**A0A0D9S958 (Ribosomal protein L37a), Chlorocebus sabaeus**

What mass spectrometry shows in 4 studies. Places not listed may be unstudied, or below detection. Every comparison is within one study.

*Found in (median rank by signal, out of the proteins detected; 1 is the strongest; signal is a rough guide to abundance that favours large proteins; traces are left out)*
* COS-7 cells; #600 of 7900 (1 study)
* Vero E6 cells; #930 of 5100 (2 studies, 830 to 1000)
* Vero E6 cells (Chlorocebus sabaeus with Severe acute respiratory syndrome coronavirus 2); #1100 of 4400 (3 studies, 980 to 1400)